## Schizosaccharomyces pombe Monopolin complex subunit mde4 (mde4)

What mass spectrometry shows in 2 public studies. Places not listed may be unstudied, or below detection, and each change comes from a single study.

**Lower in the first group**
• Schizosaccharomyces pombe whole-cell lysates | phosphate-free medium for 8 h vs before starvation | 1.3×
• Schizosaccharomyces pombe whole-cell lysates | phosphate-free medium for 12 h vs before starvation | 1.5×
• Schizosaccharomyces pombe whole-cell lysates | phosphate-free medium for 24 h vs before starvation | 1.9×
• culture medium of Schizosaccharomyces pombe cells grown in defined synthetic medium for 12 h | phosphate starvation for 12 h vs phosphate-replete medium | quantified only in phosphate-replete (n=3)